# Actin (MGAL_10B092169A), Mytilus galloprovincialis

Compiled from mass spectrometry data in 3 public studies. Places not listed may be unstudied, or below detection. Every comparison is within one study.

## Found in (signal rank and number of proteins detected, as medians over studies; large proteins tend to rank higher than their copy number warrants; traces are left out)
gill [rank 2 of 3600 (1 study)]
hemocytes [rank 2 of 1100 (1 study)]
oocytes [rank 28 of 2700 (1 study)]